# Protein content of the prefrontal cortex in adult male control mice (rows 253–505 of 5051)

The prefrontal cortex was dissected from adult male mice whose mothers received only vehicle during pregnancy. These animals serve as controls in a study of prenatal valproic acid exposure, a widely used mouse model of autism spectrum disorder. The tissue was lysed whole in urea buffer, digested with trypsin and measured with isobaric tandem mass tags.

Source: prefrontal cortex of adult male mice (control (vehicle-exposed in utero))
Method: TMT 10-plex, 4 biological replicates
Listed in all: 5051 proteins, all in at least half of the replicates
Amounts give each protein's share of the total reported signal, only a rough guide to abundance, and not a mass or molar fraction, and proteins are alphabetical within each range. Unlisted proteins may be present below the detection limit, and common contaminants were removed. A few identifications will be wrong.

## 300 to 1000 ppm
gene	description
2010300C02Rik	RIKEN cDNA 2010300C02 gene
Aak1	AP2-associated protein kinase 1
Aars1	Alanine--tRNA ligase, cytoplasmic
Abi1	Abl interactor 1
Acot7	Cytosolic acyl coenzyme A thioester hydrolase
Acta1/Actc1/Actg2/…	Actin, alpha skeletal muscle
Actn1	Alpha-actinin-1
Actn4	Alpha-actinin-4
Actr3	Actin-related protein 3
Add1	Alpha-adducin
Afg3l2	Mitochondrial inner membrane m-AAA protease component AFG3L2
Agap2	Arf-GAP with GTPase, ANK repeat and PH domain-containing protein 2
Ahcy	Adenosylhomocysteinase
Ahcyl1	S-adenosylhomocysteine hydrolase-like protein 1
Ak1	Adenylate kinase isoenzyme 1
Ak3	GTP:AMP phosphotransferase AK3, mitochondrial
Akap5	A-kinase anchor protein 5
Akr1b1	Aldo-keto reductase family 1 member B1
Alcam	CD166 antigen
Aldh5a1	Succinate-semialdehyde dehydrogenase, mitochondrial
Ank3	Ankyrin-3
Ap3d1	AP-3 complex subunit delta-1
Arf1/Arf3	ADP-ribosylation factor 1
Arpc1a	Actin-related protein 2/3 complex subunit 1A
Arpc2	Actin-related protein 2/3 complex subunit 2
Atp1b2	Sodium/potassium-transporting ATPase subunit beta-2
Atp2b3	Calcium-transporting ATPase
Atp5if1	ATPase inhibitor, mitochondrial
Atp5pb	ATP synthase peripheral stalk subunit b, mitochondrial
Atp5pd	ATP synthase peripheral stalk subunit d, mitochondrial
Atp5po	ATP synthase peripheral stalk subunit OSCP, mitochondrial
Atp6v0d1	V-type proton ATPase subunit d 1
Atp6v1d	V-type proton ATPase subunit D
Atp6v1h	V-type proton ATPase subunit H
Atp8a1	Phospholipid-transporting ATPase IA
Bcas1	Breast carcinoma-amplified sequence 1 homolog
Brsk1	Serine/threonine-protein kinase BRSK1
Cacna2d1	Voltage-dependent calcium channel subunit alpha-2/delta-1
Camkv	CaM kinase-like vesicle-associated protein
Capzb	F-actin-capping protein subunit beta
Cask	Peripheral plasma membrane protein CASK
Caskin1	Caskin-1
Cbr1	Carbonyl reductase [NADPH] 1
Cct3	T-complex protein 1 subunit gamma
Cct5	T-complex protein 1 subunit epsilon
Cct6a	T-complex protein 1 subunit zeta
Cct7	T-complex protein 1 subunit eta
Cdc37	Hsp90 co-chaperone Cdc37
Cdc42bpb	Serine/threonine-protein kinase MRCK beta
Cep170b	Centrosomal protein of 170 kDa protein B
Ckap5	Cytoskeleton-associated protein 5
Cldn11	Claudin-11
Clip1	CAP-Gly domain-containing linker protein 1
Clip2	CAP-Gly domain-containing linker protein 2
Coro1c	Coronin-1C
Cox4i1	Cytochrome c oxidase subunit 4 isoform 1, mitochondrial
Cox6c	Cytochrome c oxidase subunit 6C
Cplx2	Complexin-2
Cpne6	Copine-6
Crmp1	Dihydropyrimidinase-related protein 1
Crym	Ketimine reductase mu-crystallin
Csde1	Cold shock domain-containing protein E1
Cttn	Src substrate cortactin
Dctn2	Dynactin subunit 2
Ddb1	DNA damage-binding protein 1
Ddx5	Probable ATP-dependent RNA helicase DDX5
Dhx9	ATP-dependent RNA helicase A
Dlat	Dihydrolipoyllysine-residue acetyltransferase component of pyruvate dehydrogenase complex, mitochondrial
Dlg2	Disks large homolog 2
Dlst	Dihydrolipoyllysine-residue succinyltransferase component of 2-oxoglutarate dehydrogenase complex, mitochondrial
Dnajc6	Auxilin
Dpp10	Inactive dipeptidyl peptidase 10
Dpysl4	Dihydropyrimidinase-related protein 4
Dstn	Destrin
Dync1li1	Cytoplasmic dynein 1 light intermediate chain 1
Echs1	Enoyl-CoA hydratase, mitochondrial
Eef1a1	Elongation factor 1-alpha 1
Eef1g	Elongation factor 1-gamma
Eif3a	Eukaryotic translation initiation factor 3 subunit A
Eif4a1	Eukaryotic initiation factor 4A-I
Eif4b	Eukaryotic translation initiation factor 4B
Eif4h	Eukaryotic translation initiation factor 4H
Eif5a	Eukaryotic translation initiation factor 5A-1
Epb41l2	Band 4.1-like protein 2
Eprs1	Bifunctional glutamate/proline--tRNA ligase
Ezr	Ezrin
Flna	Filamin-A
G3bp2	Ras GTPase-activating protein-binding protein 2
Gdi1	Rab GDP dissociation inhibitor alpha
Glod4	Glyoxalase domain-containing protein 4
Gnai2	Guanine nucleotide-binding protein G(i) subunit alpha-2
Gpd1	Glycerol-3-phosphate dehydrogenase [NAD(+)], cytoplasmic
Gpm6a	Neuronal membrane glycoprotein M6-a
Gria1	Glutamate receptor 1
Gria3	Glutamate receptor 3
Grin1	Glutamate receptor ionotropic, NMDA 1
Grm5	Metabotropic glutamate receptor 5
Gspt1	Eukaryotic peptide chain release factor GTP-binding subunit ERF3A
H3c2/H3c1	Histone H3.2
H4c1	Histone H4
Hgs	Hepatocyte growth factor-regulated tyrosine kinase substrate
Hip1r	Huntingtin-interacting protein 1-related protein
Hnrnpd	Heterogeneous nuclear ribonucleoprotein D0
Hnrnpl	Heterogeneous nuclear ribonucleoprotein L
Hnrnpm	Heterogeneous nuclear ribonucleoprotein M
Hnrnpul2	Heterogeneous nuclear ribonucleoprotein U-like protein 2
Homer1	Homer protein homolog 1
Hpca	Neuron-specific calcium-binding protein hippocalcin
Hspa12a	Heat shock 70 kDa protein 12A
Huwe1	E3 ubiquitin-protein ligase HUWE1
Hyou1	Hypoxia up-regulated protein 1
Icam5	Intercellular adhesion molecule 5
Idh3b	Isocitrate dehydrogenase
Iqsec1	IQ motif and SEC7 domain-containing protein 1
Itsn1	Intersectin-1
Khsrp	Far upstream element-binding protein 2
Kiaa0513	Uncharacterized protein KIAA0513
Kif1a	Kinesin-like protein KIF1A
Kif21a	Kinesin-like protein KIF21A
Kif2a	Kinesin-like protein KIF2A
Kif5b	Kinesin-1 heavy chain
Kif5c	Kinesin heavy chain isoform 5C
Klc1	Kinesin light chain 1
Kpnb1	Importin subunit beta-1
L1cam	Neural cell adhesion molecule L1
Lgi1	Leucine-rich glioma-inactivated protein 1
Lmnb1	Lamin-B1
Lrpprc	Leucine-rich PPR motif-containing protein, mitochondrial
Lsamp	Limbic system-associated membrane protein
Map2k1	Dual specificity mitogen-activated protein kinase kinase 1
Mapk1	Mitogen-activated protein kinase 1
Mapre1	Microtubule-associated protein RP/EB family member 1
Mapre3	Microtubule-associated protein RP/EB family member 3
Marcks	Myristoylated alanine-rich C-kinase substrate
Me3	NADP-dependent malic enzyme, mitochondrial
Mink1	Misshapen-like kinase 1
Mpp2	MAGUK p55 subfamily member 2
Mthfd1	C-1-tetrahydrofolate synthase, cytoplasmic
Napb	Beta-soluble NSF attachment protein
Napg	Gamma-soluble NSF attachment protein
Nbea	Neurobeachin
Ncan	Neurocan core protein
Ncdn	Neurochondrin
Ndufa10	NADH dehydrogenase [ubiquinone] 1 alpha subcomplex subunit 10, mitochondrial
Ndufa9	NADH dehydrogenase [ubiquinone] 1 alpha subcomplex subunit 9, mitochondrial
Nefh	Neurofilament heavy polypeptide
Nfasc	Neurofascin
Nherf1	Na(+)/H(+) exchange regulatory cofactor NHE-RF1
Nnt	NAD(P) transhydrogenase, mitochondrial
Nono	Non-POU domain-containing octamer-binding protein
Npm1	Nucleophosmin
Nptn	Neuroplastin
Nrcam	Neuronal cell adhesion molecule
Nrxn1	Neurexin-1
Ntm	Neurotrimin
Opcml	Opioid binding protein/cell adhesion molecule-like
P4hb	Protein disulfide-isomerase
Pafah1b1	Platelet-activating factor acetylhydrolase IB subunit beta
Palm	Paralemmin-1
Pals2	Protein PALS2
Pc	Pyruvate carboxylase, mitochondrial
Pdcd6ip	Programmed cell death 6-interacting protein
Pde2a	cGMP-dependent 3',5'-cyclic phosphodiesterase
Pdhb	Pyruvate dehydrogenase E1 component subunit beta, mitochondrial
Pdia4	Protein disulfide-isomerase A4
Pebp1	Phosphatidylethanolamine-binding protein 1
Pfkm	ATP-dependent 6-phosphofructokinase, muscle type
Pgam1	Phosphoglycerate mutase 1
Pgm1	Phosphoglucomutase-1
Pgm2l1	Glucose 1,6-bisphosphate synthase
Phb1	Prohibitin 1
Phf24	PHD finger protein 24
Pi4ka	Phosphatidylinositol 4-kinase alpha
Pitpna	Phosphatidylinositol transfer protein alpha isoform
Plxna4	Plexin-A4
Por	NADPH--cytochrome P450 reductase
Ppfia2	Liprin-alpha-2
Ppfia3	Liprin-alpha-3
Ppp1r9a	Protein phosphatase 1, regulatory subunit 9A
Ppp3r1	Calcineurin subunit B type 1
Prdx2	Peroxiredoxin-2
Prdx6	Peroxiredoxin-6
Prkacb	cAMP-dependent protein kinase catalytic subunit beta
Prkce	Protein kinase C epsilon type
Psap	Prosaposin
Psat1	Phosphoserine aminotransferase
Psip1	PC4 and SFRS1-interacting protein
Psmc2	26S proteasome regulatory subunit 7
Psmc6	26S proteasome regulatory subunit 10B
Psmd1	26S proteasome non-ATPase regulatory subunit 1
Psmd2	26S proteasome non-ATPase regulatory subunit 2
Ptprz1	Receptor-type tyrosine-protein phosphatase zeta
Pura	Transcriptional activator protein Pur-alpha
Purb	Transcriptional regulator protein Pur-beta
Rab10	Ras-related protein Rab-10
Rab3c	Ras-related protein Rab-3C
Rab7a	Ras-related protein Rab-7a
Rad23b	UV excision repair protein RAD23 homolog B
Rap1gds1	Rap1 GTPase-GDP dissociation stimulator 1
Rasal1	RasGAP-activating-like protein 1
Rhoa	Transforming protein RhoA
Rph3a	Rabphilin-3A
Rpl13	Large ribosomal subunit protein eL13
Rpl23a	Large ribosomal subunit protein uL23
Rpl4	Large ribosomal subunit protein uL4
Rps11	Small ribosomal subunit protein uS17
Rps2	Small ribosomal subunit protein uS5
Rps27a/Ubb/Ubc	Ubiquitin-ribosomal protein eS31 fusion protein
Rps3	Small ribosomal subunit protein uS3
Rtn1	Reticulon-1
Ryr2	Ryanodine receptor 2
Sbf1	Myotubularin-related protein 5
Scn2a	Sodium channel protein type 2 subunit alpha
Scrn1	Secernin-1
Sfpq	Splicing factor, proline- and glutamine-rich
Shank1	SH3 and multiple ankyrin repeat domains protein 1
Shank2	SH3 and multiple ankyrin repeat domains protein 2
Shank3	SH3 and multiple ankyrin repeat domains protein 3
Skp1	S-phase kinase-associated protein 1
Slc1a3	Excitatory amino acid transporter 1
Slc25a11	Mitochondrial 2-oxoglutarate/malate carrier protein
Slc25a22	Mitochondrial glutamate carrier 1
Slc3a2	Amino acid transporter heavy chain SLC3A2
Slc4a10	Sodium-driven chloride bicarbonate exchanger
Sod2	Superoxide dismutase [Mn], mitochondrial
Sv2a	Synaptic vesicle glycoprotein 2A
Syne1	Nesprin-1
Tceal5/Tceal3	Transcription elongation factor A protein-like 5
Tcp1	T-complex protein 1 subunit alpha
Tln1	Talin-1
Tmsb4x	Thymosin beta-4
Tnr	Tenascin-R
Tpm1	Tropomyosin alpha-1 chain
Tpp2	Tripeptidyl-peptidase 2
Tppp	Tubulin polymerization-promoting protein
Tpr	Nucleoprotein TPR
Tpt1	Translationally-controlled tumor protein
Trio	Triple functional domain protein
Tubb3	Tubulin beta-3 chain
Ubr4	E3 ubiquitin-protein ligase UBR4
Unc13a	Protein unc-13 homolog A
Upf1	Regulator of nonsense transcripts 1
Uqcrb	Cytochrome b-c1 complex subunit 7
Uqcrc1	Cytochrome b-c1 complex subunit 1, mitochondrial
Uqcrfs1	Cytochrome b-c1 complex subunit Rieske, mitochondrial
Usp14	Ubiquitin carboxyl-terminal hydrolase 14
Usp9x	Ubiquitin carboxyl-terminal hydrolase 9X
Vapa	Vesicle-associated membrane protein-associated protein A
Vapb	Vesicle-associated membrane protein-associated protein B
Vdac2	Non-selective voltage-gated ion channel VDAC2
Vim	Vimentin
Wdr7	WD repeat-containing protein 7
Yars1	Tyrosine--tRNA ligase, cytoplasmic